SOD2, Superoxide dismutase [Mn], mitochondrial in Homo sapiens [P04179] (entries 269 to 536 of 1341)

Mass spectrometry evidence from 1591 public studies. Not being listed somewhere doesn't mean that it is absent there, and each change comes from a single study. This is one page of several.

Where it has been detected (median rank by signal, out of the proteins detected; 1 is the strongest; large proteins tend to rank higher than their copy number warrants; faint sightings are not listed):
limbal epithelial stem cells	#420 of 4100 (1 study)
mitral valve	#290 of 1900 (2 studies, 280 to 300)
EOL-1 cells	#510 of 5900 (1 study)
oocytes	#290 of 1900 (1 study)
neutrophils	#360 of 2900 (5 studies, 200 to 400)
infrarenal aorta	#320 of 2300 (1 study)
HGEK-16 gingival keratinocytes	#370 of 3100 (1 study)
HFE145 cells	#330 of 2400 (1 study)
ileum	#410 of 3500 (1 study)
breast tumor	#390 of 3200 (9 studies, middle half 260 to 640)
right atrium	#500 of 5200 (2 studies, 460 to 540)
differentiated neurons	#390 of 3200 (1 study)
monocytes	#370 of 2900 (4 studies, 14 to 700)
olfactory bulb	#380 of 3000 (2 studies, 170 to 600)
SCaBER cells	#510 of 5400 (1 study)
JHOC-5 cells	#580 of 6900 (2 studies, 290 to 860)
brainstem	#440 of 4000 (1 study)
stratum corneum	#420 of 3500 (1 study)
outer annulus fibrosus	#270 of 1500 (1 study)
oral squamous cell carcinoma	#480 of 4600 (1 study)
pelvis bone marrow	#520 of 5500 (1 study)
outer foreskin	#170 of 600 (1 study)
KKU-100 cells	#80 of 130 (1 study)
ME-1 cells	#540 of 5800 (1 study)
jejunal mucosa	#570 of 6400 (1 study)
gingival crevicular fluid (Homo sapiens with microbial community)	#350 of 2500 (1 study)
gastric cancer cell lines	#620 of 7500 (1 study)
white matter	#320 of 2000 (6 studies, 240 to 660)
MKN45 cells	#360 of 2400 (1 study)
NCI-H838 cells	#410 of 3100 (1 study)
iPSC-derived astrocytes	#610 of 6800 (4 studies, 52 to 1300)
synovial membrane	#610 of 7000 (1 study)
glioma stem cells	#620 of 7000 (3 studies, 320 to 920)
colorectal adenoma	#530 of 5200 (2 studies, 290 to 780)
LN-229 cells	#400 of 2900 (1 study)
kidney tubules	#520 of 5000 (1 study)
LS174T cells	#580 of 6000 (1 study)
epidermal keratinocytes	#440 of 3400 (2 studies, 350 to 520)
adipose tissue mast cells	#410 of 3000 (1 study)
myotubes	#380 of 2500 (3 studies, 280 to 1300)
skin	#340 of 1900 (14 studies, middle half 280 to 460)
trigeminal ganglion	#370 of 2300 (1 study)
GAMG cells	#650 of 7000 (2 studies)
pluripotent stem cells	#590 of 5600 (1 study)
alveolar type 2 epithelial cells	#400 of 2600 (1 study)
3D bone model	#450 of 3300 (1 study)
THP-1 cells (Homo sapiens with Mycobacterium marinum)	#430 of 3100 (1 study)
stem cell-derived islets	#540 of 4700 (1 study)
air-liquid interface bronchial epithelial cultures (Homo sapiens with Rhinovirus C)	#340 of 1900 (1 study)
intestinal organoid monolayers (Homo sapiens with microbial community)	#630 of 6300 (1 study)
anterior lens capsule	#590 of 5500 (1 study)
MNT-1 cells	#610 of 5800 (2 studies, 410 to 810)
prostate cancer cells	#670 of 7100 (3 studies, 490 to 1800)
temporal cortex	#560 of 4800 (2 studies)
liver sinusoidal endothelial cells	#670 of 6800 (1 study)
LGG275 astrocytoma cells	#590 of 5300 (1 study)
BT12 cells	#390 of 2400 (1 study)
upper respiratory tract swabs (Homo sapiens with Severe acute respiratory syndrome coronavirus 2)	#290 of 1200 (1 study)
skull bone marrow	#550 of 4300 (1 study)
diffuse intrinsic pontine glioma cells	#480 of 3300 (1 study)
coronary artery	#250 of 880 (1 study)
HEK293T cells (Homo sapiens with Severe acute respiratory syndrome coronavirus 2)	#600 of 5200 (1 study)
pluripotent stem cell-derived neurons	#540 of 4100 (1 study)
SW1463 cells	#780 of 8600 (1 study)
cerebral arteries	#170 of 430 (1 study)
JJN-3 cells	#780 of 8400 (1 study)
liver perfusate	#110 of 170 (1 study)
thoracic aorta	#700 of 6800 (1 study)
HEL cells	#630 of 5500 (1 study)
SK-OV-3 cells	#500 of 3400 (6 studies, 180 to 1900)
blood outgrowth endothelial cells	#780 of 8300 (1 study)
Hs 578T cells	#650 of 5800 (1 study)
dermal lymphatic endothelial cells	#590 of 4600 (1 study)
paraganglioma	#510 of 3500 (1 study)
Huh7 cells	#720 of 7000 (12 studies, middle half 500 to 1000)
UT-7 cells	#660 of 5900 (1 study)
patient-derived glioblastoma cells	#560 of 4100 (1 study)
olfactory mucosa	#500 of 3300 (1 study)
SW620 cells	#720 of 6800 (3 studies, 450 to 2300)
pancreatic ductal adenocarcinoma cells	#330 of 1400 (1 study)
dental pulp	#260 of 870 (1 study)
prostate	#440 of 2500 (5 studies, 200 to 970)
left atrium	#640 of 5300 (1 study)
blood platelets	#450 of 2600 (4 studies, 140 to 800)
SaOS-2 cells	#650 of 5400 (2 studies, 460 to 840)
medulloblastoma tumor	#810 of 8300 (1 study)
bone marrow mesenchymal stromal cells	#620 of 4800 (2 studies, 150 to 1100)
T cells	#520 of 3300 (6 studies, 260 to 1800)
A549 cells (Homo sapiens with Influenza A virus)	#760 of 7100 (4 studies, 630 to 1000)
sural nerve	#280 of 920 (1 study)
A431 cells	#710 of 6200 (4 studies, 490 to 2100)
QH cells	#540 of 3500 (1 study)
skin mast cells	#490 of 2900 (1 study)
sputum	#340 of 1400 (4 studies, 220 to 760)
Huh7 xenograft tumor (Homo sapiens with Mus musculus)	#610 of 4400 (1 study)
SKOV3-IP1 cells	#730 of 6300 (1 study)
bronchoalveolar lavage fluid (Homo sapiens with Severe acute respiratory syndrome coronavirus 2)	#250 of 720 (1 study)
CD8+ T cell clones	#490 of 2800 (1 study)
MUTZ-3 cells	#600 of 4200 (1 study)
uterosacral ligament	#280 of 870 (1 study)
PANC-1 and stellate cell co-culture	#440 of 2200 (1 study)
placental villi (Homo sapiens with Zika virus)	#530 of 3200 (1 study)
pancreas	#480 of 2600 (7 studies, 190 to 1100)
SNU-387 cells	#740 of 6300 (2 studies, 360 to 1100)
pancreatic β-like cell spheroids	#460 of 2400 (1 study)
epidermis of skin equivalent	#570 of 3700 (1 study)
OPM-2 cells	#850 of 8100 (1 study)
HEL92.1.7 cells	#720 of 5800 (1 study)
endothelial colony forming cells	#860 of 8300 (1 study)
BE(2)-C cells	#820 of 7400 (1 study)
T-REx-293 cells	#800 of 7100 (2 studies, 580 to 1000)
OCI cells	#510 of 2900 (1 study)
foreskin fibroblasts	#520 of 3000 (3 studies, 55 to 620)
oral squamous cell carcinoma tissue	#390 of 1700 (1 study)
breast cell lines	#460 of 2300 (1 study)
urinary bladder	#530 of 3100 (2 studies, 330 to 730)
patient-derived tumoroids	#780 of 6600 (1 study)
NB4 cells	#670 of 4900 (2 studies, 450 to 900)
KCNR cells	#900 of 8700 (1 study)
dermal microvascular endothelial cells	#790 of 6700 (2 studies, 49 to 1500)
Expi293F cells	#570 of 3400 (1 study)
KYSE-270 cells	#880 of 8300 (1 study)
cortical neurons	#450 of 2200 (1 study)
H1792 cells	#520 of 2900 (1 study)
placental villi	#560 of 3200 (1 study)
iPSC-derived endothelial cells	#800 of 6700 (1 study)
LX-2 cells	#840 of 7300 (2 studies, 700 to 990)
DKFZ-BT40 cells	#750 of 5600 (1 study)
epidermis	#470 of 2300 (3 studies, 390 to 720)
olfactory neuroepithelial cells	#540 of 2900 (1 study)
RS4;11 cells	#770 of 5800 (1 study)
OCI-AML5 cells	#770 of 5900 (1 study)
aortic valve	#620 of 3800 (1 study)
iPSC-derived cardioids	#680 of 4600 (1 study)
pancreatic neuroendocrine neoplasm	#850 of 7000 (1 study)
Caco-2 cells (Homo sapiens with Severe acute respiratory syndrome coronavirus 2)	#720 of 5100 (4 studies, 500 to 1200)
fibroblastic foci	#450 of 2000 (2 studies, 370 to 540)
HK-2 cells	#690 of 4600 (2 studies, 42 to 1300)
skin dermal-epidermal junction	#310 of 920 (1 study)
22Rv1 cells	#730 of 5100 (8 studies, middle half 620 to 800)
neurons	#780 of 5800 (1 study)
breast lobules	#310 of 900 (1 study)
glomeruli	#640 of 3800 (2 studies, 560 to 710)
Caco-2 cells	#690 of 4500 (7 studies, 83 to 3600)
ovarian clear cell carcinoma cells	#800 of 6100 (1 study)
PSN1 cells	#970 of 8900 (1 study)
brainstem organoids	#560 of 3000 (1 study)
SET-2 cells	#790 of 5900 (1 study)
NALM-6 cells	#930 of 8100 (1 study)
Merkel cell carcinoma xenograft tumor (Homo sapiens with Mus musculus)	#1100 of 11000 (1 study)
SW1990 cells	#870 of 7000 (1 study)
RPTEC/TERT1 cells	#600 of 3300 (2 studies, 450 to 760)
A549-ACE2 cells (Homo sapiens with Severe acute respiratory syndrome coronavirus 2)	#790 of 5700 (3 studies, 600 to 2200)
astrocytes	#720 of 4800 (2 studies, 160 to 1300)
stem cell-derived cerebral organoids	#780 of 5600 (1 study)
Ishikawa cells	#780 of 5400 (2 studies, 630 to 920)
1321N1 cells	#1100 of 11000 (1 study)
cerebral organoids	#780 of 5400 (9 studies, middle half 620 to 970)
sperm	#540 of 2600 (9 studies, middle half 280 to 840)
K029A cells	#870 of 6600 (1 study)
KM12 cells	#790 of 5500 (2 studies, 760 to 830)
breast	#510 of 2300 (6 studies, 200 to 760)
pancreatic ductal adenocarcinoma xenograft (Homo sapiens with Mus musculus)	#570 of 2800 (1 study)
ReN-derived astrocytes	#520 of 2300 (1 study)
ovary	#650 of 3600 (2 studies, 320 to 980)
tonsil	#650 of 3600 (2 studies, 300 to 990)
Burkitt lymphoma tumor	#760 of 4900 (1 study)
SiHa cells	#410 of 1400 (1 study)
OVCAR-8 cells	#860 of 6000 (3 studies, 310 to 3400)
leukocytes	#330 of 880 (1 study)
SK-HEP-1 cells	#670 of 3600 (1 study)
surgical drain fluid	#460 of 1700 (1 study)
inner annulus fibrosus	#340 of 970 (1 study)
LS180 cells	#1200 of 11000 (1 study)
uterine fluid	#550 of 2400 (1 study)
induced hepatocytes	#860 of 5900 (1 study)
pancreatic cancer cell lines	#660 of 3500 (1 study)
lung airway cells	#430 of 1500 (1 study)
U251 cells	#820 of 5400 (3 studies, 500 to 1900)
DU145 cells	#880 of 6200 (2 studies, 860 to 900)
induced regulatory T cells	#660 of 3500 (1 study)
bronchoalveolar lavage fluid	#490 of 1900 (4 studies, 290 to 850)
medulla-derived Silk-Ovarioids	#270 of 580 (1 study)
induced neurons	#860 of 5900 (5 studies, 450 to 1200)
BT-20 cells	#880 of 6000 (2 studies, 260 to 1500)
distal colon	#450 of 1600 (1 study)
intrahepatic cholangiocarcinoma cell lines	#580 of 2700 (1 study)
nasal secretions	#420 of 1400 (1 study)
BEAS-2B cells	#820 of 5200 (2 studies, 400 to 1200)
amniotic fluid cells	#480 of 1800 (3 studies, 220 to 860)
CaOV3 cells	#810 of 5000 (1 study)
WM239A cells	#970 of 7200 (1 study)
KGN cells	#730 of 4100 (3 studies, 520 to 1100)
menstrual blood-derived mesenchymal stem cells	#410 of 1300 (1 study)
skin-derived mast cells	#730 of 4100 (1 study)
VL-17A cells	#900 of 6100 (1 study)
iPSC-derived cardiac cells	#960 of 6800 (1 study)
MDA-MB-468 cells	#870 of 5600 (5 studies, 630 to 1800)
MAST109 cells	#1100 of 8700 (1 study)
luminal progenitor cells	#890 of 5800 (1 study)
CD8+ T cells	#570 of 2400 (4 studies, 410 to 1000)
PLB-985 cells	#900 of 5900 (1 study)
SEM cells	#1100 of 8100 (1 study)
glomerulus	#500 of 1800 (5 studies, 310 to 1200)
LUHMES cells	#810 of 4700 (2 studies, 790 to 830)
AML blasts	#900 of 5800 (2 studies, 350 to 1500)
esophageal epithelium	#590 of 2500 (1 study)
kidney organoids	#740 of 3800 (2 studies, 590 to 890)
iPSC-derived neural cells	#1100 of 8300 (1 study)
MOLM-13 cells	#830 of 4800 (4 studies, 660 to 1200)
HEK293 cells	#920 of 6000 (45 studies, middle half 630 to 1600)
enteroids	#960 of 6300 (1 study)
naive B cells	#690 of 3300 (2 studies, 640 to 740)
conventional CD4+ T cells	#660 of 3000 (1 study)
Panc-1 cells	#950 of 6200 (6 studies, 400 to 5800)
Mast97 cells	#1100 of 8700 (1 study)
amnion	#560 of 2100 (1 study)
HEK293T cells	#880 of 5200 (43 studies, middle half 680 to 1300)
placenta barrier model	#1000 of 7000 (1 study)
HMy2.C1R cells	#1100 of 7700 (1 study)
lymph node	#550 of 2000 (1 study)
MIA PaCa-2 cells	#920 of 5600 (10 studies, middle half 580 to 1200)
acute myeloid leukemia cells	#810 of 4300 (1 study)
regulatory T cells	#690 of 3100 (1 study)
mesenchymal stem cells	#860 of 4800 (4 studies, 26 to 2600)
midbrain organoids	#820 of 4400 (2 studies, 640 to 1000)
iPSC-derived astrocytes (Homo sapiens with JC polyomavirus)	#1100 of 7600 (1 study)
stool	#240 of 370 (1 study)
MM6 cells	#960 of 5900 (1 study)
PC-3 cells	#960 of 5800 (10 studies, middle half 740 to 1600)
NCI-H2030 cells	#950 of 5600 (2 studies, 930 to 960)
drain fluid	#490 of 1500 (1 study)
melanoma tumor	#660 of 2700 (1 study)
MDA-MB-231 cells	#860 of 4600 (32 studies, middle half 520 to 1400)
intestine	#620 of 2400 (2 studies, 320 to 910)
Ramos cells	#930 of 5400 (4 studies, 580 to 1900)
esophagus	#740 of 3400 (5 studies, 220 to 1100)
bone marrow plasma cells	#900 of 4900 (2 studies, 320 to 1500)
decidua	#560 of 1900 (1 study)
double-positive cells	#980 of 5800 (1 study)
cerebrospinal fluid	#390 of 930 (16 studies, middle half 340 to 510)
bronchial epithelial cells	#870 of 4600 (2 studies, 400 to 1400)
NCI-H292 cells	#580 of 2000 (1 study)
OECM-1 cells	#1100 of 6700 (1 study)
MO3.13 cells	#730 of 3200 (1 study)
H4 neuroglioma cells	#760 of 3500 (1 study)
A549-ACE2 cells	#980 of 5700 (3 studies, 800 to 3100)
Mono-Mac-6 cells	#1000 of 6000 (1 study)
intermediate monocytes	#830 of 4100 (1 study)
TT cells	#1200 of 8100 (1 study)
embryo	#450 of 1200 (1 study)
SGBS preadipocytes	#670 of 2600 (1 study)
peripheral nerve	#280 of 450 (1 study)
SK-MEL-28 cells	#1100 of 7000 (2 studies, 780 to 1400)
iPSC-derived neuronal cells	#1100 of 7600 (1 study)
BeWo b30 cells	#830 of 4000 (1 study)
U937 cells	#960 of 5400 (4 studies, 450 to 1300)
B cells	#710 of 2900 (3 studies, 91 to 1700)
colon cancer cells	#1000 of 6100 (1 study)
duodenum	#490 of 1300 (2 studies, 350 to 630)
HFFF2 cells (Homo sapiens with Human betaherpesvirus 5)	#1100 of 6800 (1 study)
SK-BR-3 cells	#1000 of 5600 (3 studies, 550 to 1900)
OVCAR-3 cells	#1100 of 7300 (3 studies, 200 to 2000)
BT40 cells	#920 of 4600 (1 study)
CD4+ T cells	#970 of 5200 (4 studies, 480 to 1600)
teratoma	#790 of 3400 (1 study)
OCI-AML2 cells	#1100 of 6100 (1 study)
786-O cells	#590 of 1900 (2 studies, 230 to 950)